## LOC100776222 (Uncharacterized protein), Glycine max

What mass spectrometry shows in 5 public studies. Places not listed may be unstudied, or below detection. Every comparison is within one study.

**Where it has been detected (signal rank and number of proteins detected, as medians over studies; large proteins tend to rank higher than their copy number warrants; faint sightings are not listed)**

miso (microbial community with Glycine max); no. 640 of 1200 (1 study)
alternative protein food; no. 1600 of 4300 (1 study)
radicle; no. 1600 of 3100 (1 study)
seed; no. 1700 of 3500 (1 study)
root; no. 3800 of 5500 (1 study)